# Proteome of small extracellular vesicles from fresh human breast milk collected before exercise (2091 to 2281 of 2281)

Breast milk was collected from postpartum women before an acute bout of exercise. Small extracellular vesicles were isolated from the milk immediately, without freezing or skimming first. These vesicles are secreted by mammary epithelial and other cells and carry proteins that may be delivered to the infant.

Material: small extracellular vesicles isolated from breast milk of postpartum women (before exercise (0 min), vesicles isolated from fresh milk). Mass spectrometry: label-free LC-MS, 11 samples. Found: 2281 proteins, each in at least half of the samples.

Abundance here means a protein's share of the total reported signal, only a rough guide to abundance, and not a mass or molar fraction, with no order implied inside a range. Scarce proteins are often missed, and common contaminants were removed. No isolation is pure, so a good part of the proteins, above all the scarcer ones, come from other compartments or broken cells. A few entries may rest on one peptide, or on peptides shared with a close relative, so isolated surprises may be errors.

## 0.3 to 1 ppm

| gene name | description | annotated in |
| --- | --- | --- |
| ACAA1 | 3-ketoacyl-CoA thiolase, peroxisomal | peroxisome |
| ACAP2 | Arf-GAP with coiled-coil, ANK repeat and PH domain-containing protein 2 | cell membrane and endosome membrane |
| ADD1 | Alpha-adducin | cytoplasm and cytoskeleton |
| ADRM1 | Proteasomal ubiquitin receptor ADRM1 | cytoplasm and nucleus |
| ALG2 | Alpha-1,3/1,6-mannosyltransferase ALG2 | endoplasmic reticulum |
| ALG9 | Alpha-1,2-mannosyltransferase ALG9 | endoplasmic reticulum |
| APIP | Methylthioribulose-1-phosphate dehydratase | cytoplasm |
| APP | Amyloid-beta precursor protein | cell membrane and membrane |
| ATXN3 | Ataxin-3 | nucleus and lysosome |
| BABAM1 | BRISC and BRCA1-A complex member 1 | cytoplasm and nucleus |
| BBOX1 | Gamma-butyrobetaine dioxygenase | cytoplasm |
| BCAR1 | Breast cancer anti-estrogen resistance protein 1 | cell junction and focal adhesion |
| C1QTNF5 | Complement C1q tumor necrosis factor-related protein 5 | secreted |
| C4BPB | C4b-binding protein beta chain | secreted |
| CALCOCO1 | Calcium-binding and coiled-coil domain-containing protein 1 | cytoplasm and nucleus |
| CAMK2G | Calcium/calmodulin-dependent protein kinase type II subunit gamma | sarcoplasmic reticulum membrane |
| CASP8 | Caspase-8 | cytoplasm and nucleus |
| CCDC6 | Coiled-coil domain-containing protein 6 | cytoplasm and cytoskeleton |
| CD46 | Membrane cofactor protein | cytoplasmic vesicle and secretory vesicle |
| CDK5 | Cyclin-dependent kinase 5 | cytoplasm and nucleus |
| CERS4 | Ceramide synthase 4 | endoplasmic reticulum |
| CHSY1 | Chondroitin sulfate synthase 1 | Golgi and secreted |
| COMMD2 | COMM domain-containing protein 2 | cytoplasm |
| CPB2 | Carboxypeptidase B2 | secreted |
| CPTP | Ceramide-1-phosphate transfer protein | cytoplasm and cytosol |
| CTDSP2 | Carboxy-terminal domain RNA polymerase II polypeptide A small phosphatase 2 | nucleus |
| CTSC | Dipeptidyl peptidase 1 | lysosome |
| CTSG | Cathepsin G | cell membrane and cytoplasmic granule |
| CYP20A1 | Cytochrome P450 20A1 | membrane |
| CYTH1 | Cytohesin-1 | cell membrane and cytoplasm |
| DNASE1L3 | Deoxyribonuclease gamma | nucleus and endoplasmic reticulum |
| DSC2 | Desmocollin-2 | cell membrane and cell junction |
| DSG2 | Desmoglein-2 | cell membrane and cell junction |
| ECH1 | Delta(3,5)-Delta(2,4)-dienoyl-CoA isomerase, mitochondrial | mitochondrion and peroxisome |
| EFHD2 | EF-hand domain-containing protein D2 | membrane raft |
| EIF2B3 | Translation initiation factor eIF2B subunit gamma | cytoplasm and cytosol |
| EIF2B5 | Translation initiation factor eIF2B subunit epsilon | cytoplasm and cytosol |
| EIF3G | Eukaryotic translation initiation factor 3 subunit G | cytoplasm and nucleus |
| EIF4EBP2 | Eukaryotic translation initiation factor 4E-binding protein 2 | cytoplasm and nucleus |
| ELANE | Neutrophil elastase | cytoplasmic vesicle and phagosome |
| EMC7 | Endoplasmic reticulum membrane protein complex subunit 7 | endoplasmic reticulum |
| EPB41L4A | Band 4.1-like protein 4A | cytoplasm and cytoskeleton |
| EPB41L5 | Band 4.1-like protein 5 | cytoplasm and cell junction |
| ERAP1 | Endoplasmic reticulum aminopeptidase 1 | endoplasmic reticulum |
| FAF1 | FAS-associated factor 1 | nucleus |
| FAM114A2 | Protein FAM114A2 |  |
| FARP1 | FERM, ARHGEF and pleckstrin domain-containing protein 1 | cell membrane and synapse |
| FAS | Tumor necrosis factor receptor superfamily member 6 | cell membrane and membrane raft |
| FIS1 | Mitochondrial fission 1 protein | mitochondrion and peroxisome |
| FLII | Protein flightless-1 homolog | nucleus and cytoplasm |
| GAK | Cyclin-G-associated kinase | cytoplasm and perinuclear region |
| GCNT1 | Beta-1,3-galactosyl-O-glycosyl-glycoprotein beta-1,6-N-acetylglucosaminyltransferase | Golgi |
| GGTA1 | Inactive N-acetyllactosaminide alpha-1,3-galactosyltransferase | Golgi |
| GIT2 | ARF GTPase-activating protein GIT2 |  |
| GOLIM4 | Golgi integral membrane protein 4 | Golgi and endosome membrane |
| GTPBP2 | GTP-binding protein 2 |  |
| H3C1 | Histone H3.1 | nucleus and chromosome |
| HACD2 | Very-long-chain (3R)-3-hydroxyacyl-CoA dehydratase 2 | endoplasmic reticulum |
| HIBADH | 3-hydroxyisobutyrate dehydrogenase, mitochondrial | mitochondrion |
| HNRNPH3 | Heterogeneous nuclear ribonucleoprotein H3 | nucleus |
| HOMER1 | Homer protein homolog 1 | cytoplasm and postsynaptic density |
| HSPA4L | Heat shock 70 kDa protein 4L | cytoplasm and nucleus |
| IFI35 | Interferon-induced 35 kDa protein | cytoplasm and nucleus |
| IFNGR1 | Interferon gamma receptor 1 | cell membrane |
| IGFBP5 | Insulin-like growth factor-binding protein 5 | secreted and cytoplasm |
| IGHV1-46 | Immunoglobulin heavy variable 1-46 | secreted and cell membrane |
| ILDR1 | Immunoglobulin-like domain-containing receptor 1 | cell membrane and cell junction |
| IPO4 | Importin-4 | cytoplasm and nucleus |
| IRS1 | Insulin receptor substrate 1 | cytoplasm and nucleus |
| IRS2 | Insulin receptor substrate 2 | cytoplasm and cytosol |
| ITFG1 | T-cell immunomodulatory protein | secreted and membrane |
| ITPR1 | Inositol 1,4,5-trisphosphate-gated calcium channel ITPR1 | endoplasmic reticulum and cytoplasmic vesicle |
| KPNA3 | Importin subunit alpha-4 | cytoplasm and nucleus |
| LACTB2 | Endoribonuclease LACTB2 | mitochondrion |
| LRRFIP1 | Leucine-rich repeat flightless-interacting protein 1 | nucleus and cytoplasm |
| MAN2A1 | Alpha-mannosidase 2 | Golgi |
| MAPKBP1 | Mitogen-activated protein kinase-binding protein 1 | cytoplasm and nucleus |
| METTL26 | Methyltransferase-like 26 |  |
| MOCS2 | Molybdopterin synthase catalytic subunit | cytoplasm and cytosol |
| N4BP2L1 | NEDD4-binding protein 2-like 1 |  |
| NECTIN2 | Nectin-2 | cell membrane |
| NRDC | Nardilysin | mitochondrion and cell projection |
| NT5C2 | Cytosolic purine 5'-nucleotidase | cytoplasm and cytosol |
| NTPCR | Cancer-related nucleoside-triphosphatase |  |
| NUB1 | NEDD8 ultimate buster 1 | nucleus |
| NUPR1 | Nuclear protein 1 | nucleus and cytoplasm |
| ODR4 | Protein odr-4 homolog | membrane |
| OLFML3 | Olfactomedin-like protein 3 | secreted |
| OXR1 | Oxidation resistance protein 1 | mitochondrion |
| PARP12 | Protein mono-ADP-ribosyltransferase PARP12 | nucleus and Golgi |
| PELO | Protein pelota homolog | cytoplasm |
| PHACTR2 | Phosphatase and actin regulator 2 | membrane |
| PIP5K1A | Phosphatidylinositol 4-phosphate 5-kinase type-1 alpha | cell membrane and cytoplasm |
| PLA2G4A | Cytosolic phospholipase A2 | cytoplasm and Golgi |
| PLAA | Phospholipase A-2-activating protein | nucleus and cytoplasm |
| POFUT1 | GDP-fucose protein O-fucosyltransferase 1 | endoplasmic reticulum |
| PPP1R1B | Protein phosphatase 1 regulatory subunit 1B | cytoplasm |
| PRKCE | Protein kinase C epsilon type | cytoplasm and cytoskeleton |
| PSCA | Prostate stem cell antigen | cell membrane |
| PSD4 | PH and SEC7 domain-containing protein 4 | cell membrane and cell projection |
| PTBP3 | Polypyrimidine tract-binding protein 3 |  |
| PTPRK | Receptor-type tyrosine-protein phosphatase kappa | cell junction and adherens junction |
| RAB24 | Ras-related protein Rab-24 | cytoplasm and cytosol |
| RAB3GAP1 | Rab3 GTPase-activating protein catalytic subunit | cytoplasm and endoplasmic reticulum |
| RAB4A | Ras-related protein Rab-4A | membrane and cytoplasm |
| RABL6 | Rab-like protein 6 | cytoplasm and nucleus |
| RALGAPA1 | Ral GTPase-activating protein subunit alpha-1 | cytoplasm and nucleus |
| RCN2 | Reticulocalbin-2 | endoplasmic reticulum |
| RICTOR | Rapamycin-insensitive companion of mTOR | cell membrane and endoplasmic reticulum |
| RIMOC1 | RAB7A-interacting MON1-CCZ1 complex subunit 1 | cytoplasm and cytosol |
| RPE | Ribulose-phosphate 3-epimerase |  |
| RPL26L1 | Ribosomal protein uL24-like |  |
| SEC62 | Translocation protein SEC62 | endoplasmic reticulum |
| SEMA3F | Semaphorin-3F | secreted |
| SERPINF2 | Alpha-2-antiplasmin | secreted |
| SHARPIN | Sharpin | cytoplasm and cytosol |
| SIPA1 | Signal-induced proliferation-associated protein 1 | nucleus and cytoplasm |
| SIPA1L1 | Signal-induced proliferation-associated 1-like protein 1 | cytoplasm and cytoskeleton |
| SLC35C1 | GDP-fucose transporter 1 | Golgi |
| SLC35F6 | Solute carrier family 35 member F6 | mitochondrion and lysosome |
| SMAD5 | Mothers against decapentaplegic homolog 5 | cytoplasm and nucleus |
| SMARCA2 | SWI/SNF-related matrix-associated actin-dependent regulator of chromatin subfamily A member 2 | nucleus |
| SORT1 | Sortilin | Golgi and endosome membrane |
| STX11 | Syntaxin-11 | membrane and Golgi |
| STX4 | Syntaxin-4 | cell membrane and cell projection |
| STXBP3 | Syntaxin-binding protein 3 | cytoplasm and cytosol |
| SVIL | Supervillin | cell membrane and cytoplasm |
| TBC1D22A | TBC1 domain family member 22A |  |
| THG1L | Probable tRNA(His) guanylyltransferase | cytoplasm and mitochondrion |
| TM4SF1 | Transmembrane 4 L6 family member 1 | membrane |
| TMBIM6 | Bax inhibitor 1 | endoplasmic reticulum |
| TMED3 | Transmembrane emp24 domain-containing protein 3 | endoplasmic reticulum and Golgi |
| TMEM106B | Transmembrane protein 106B | late endosome membrane and lysosome |
| TMEM14C | Transmembrane protein 14C | mitochondrion |
| TMEM171 | Transmembrane protein 171 | membrane |
| TMEM258 | Dolichyl-diphosphooligosaccharide--protein glycosyltransferase subunit TMEM258 | membrane and endoplasmic reticulum |
| TOR1A | Torsin-1A | endoplasmic reticulum and nucleus |
| TRAF6 | TNF receptor-associated factor 6 | cytoplasm and cell cortex |
| TRAM1 | Translocating chain-associated membrane protein 1 | endoplasmic reticulum |
| TRIP10 | Cdc42-interacting protein 4 | cytoplasm and cytoskeleton |
| TTC39B | Tetratricopeptide repeat protein 39B |  |
| TXNDC16 | Thioredoxin domain-containing protein 16 | secreted and endoplasmic reticulum |
| UBE3A | Ubiquitin-protein ligase E3A | cytoplasm and nucleus |
| UGGT2 | UDP-glucose:glycoprotein glucosyltransferase 2 | endoplasmic reticulum |
| VCPIP1 | Deubiquitinating protein VCPIP1 | nucleus and cytoplasm |
| VPS18 | Vacuolar protein sorting-associated protein 18 homolog | late endosome membrane and lysosome |
| VPS53 | Vacuolar protein sorting-associated protein 53 homolog | Golgi and endosome membrane |
| WDR20 | WD repeat-containing protein 20 | cytoplasm and nucleus |
| YBX3 | Y-box-binding protein 3 | cytoplasm and nucleus |
| YTHDF3 | YTH domain-containing family protein 3 | cytoplasm and cytosol |
| ZC3H7A | Zinc finger CCCH domain-containing protein 7A | nucleus |
| ZMPSTE24 | CAAX prenyl protease 1 homolog | endoplasmic reticulum and nucleus |

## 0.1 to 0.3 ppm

| gene | protein name | annotated in |
| --- | --- | --- |
| ACTR10 | Actin-related protein 10 | cytoplasm and cytoskeleton |
| AKAP13 | A-kinase anchor protein 13 | cytoplasm and cytosol |
| AP1G2 | AP-1 complex subunit gamma-like 2 | Golgi and cytoplasmic vesicle membrane |
| ATP8B2 | Phospholipid-transporting ATPase ID | cell membrane and endoplasmic reticulum |
| C2CD5 | C2 domain-containing protein 5 | cytoplasmic vesicle membrane and cytoplasm |
| CKAP5 | Cytoskeleton-associated protein 5 | cytoplasm and cytoskeleton |
| CLDN4 | Claudin-4 | cell junction and tight junction |
| DNAJC13 | DnaJ homolog subfamily C member 13 | early endosome and early endosome membrane |
| EMC8 | ER membrane protein complex subunit 8 | endoplasmic reticulum |
| ERLEC1 | Endoplasmic reticulum lectin 1 | endoplasmic reticulum |
| HTT | Huntingtin | cytoplasm and nucleus |
| IL4R | Interleukin-4 receptor subunit alpha | cell membrane and secreted |
| JAGN1 | Protein jagunal homolog 1 | endoplasmic reticulum |
| PALLD | Palladin | cytoplasm and cytoskeleton |
| PCP4L1 | Purkinje cell protein 4-like protein 1 |  |
| PDCD5 | Programmed cell death protein 5 |  |
| PFDN2 | Prefoldin subunit 2 | nucleus and cytoplasm |
| PIK3C2B | Phosphatidylinositol 4-phosphate 3-kinase C2 domain-containing subunit beta | microsome and cell membrane |
| PLPP3 | Phospholipid phosphatase 3 | cell membrane and basolateral cell membrane |
| PRLR | Prolactin receptor | membrane and secreted |
| PTMA | Prothymosin alpha | nucleus |
| REPS2 | RalBP1-associated Eps domain-containing protein 2 | cytoplasm |
| RET | Proto-oncogene tyrosine-protein kinase receptor Ret | cell membrane and endosome membrane |
| RNF114 | E3 ubiquitin-protein ligase RNF114 | cytoplasm and nucleus |
| SETD3 | Actin-histidine N-methyltransferase | cytoplasm and nucleus |
| SPATS2L | SPATS2-like protein | cytoplasm and nucleus |
| STAU2 | Double-stranded RNA-binding protein Staufen homolog 2 | cytoplasm and nucleus |
| STMN1 | Stathmin | cytoplasm and cytoskeleton |
| TBC1D9B | TBC1 domain family member 9B | membrane |
| TMEM97 | Sigma intracellular receptor 2 | rough endoplasmic reticulum membrane and nucleus |
| TPP2 | Tripeptidyl-peptidase 2 | cytoplasm and nucleus |
| TRAPPC9 | Trafficking protein particle complex subunit 9 | Golgi and endoplasmic reticulum |
| USP47 | Ubiquitin carboxyl-terminal hydrolase 47 | cytoplasm |

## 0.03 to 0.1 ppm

| gene | name | annotated in |
| --- | --- | --- |
| AMDHD2 | N-acetylglucosamine-6-phosphate deacetylase |  |
| CLASP2 | CLIP-associating protein 2 | cytoplasm and cytoskeleton |
| CNOT3 | CCR4-NOT transcription complex subunit 3 | cytoplasm and nucleus |
| RIGI | Antiviral innate immune response receptor RIG-I | cytoplasm and cell projection |
| TACC2 | Transforming acidic coiled-coil-containing protein 2 | cytoplasm and nucleus |
| VEGFB | Vascular endothelial growth factor B | secreted |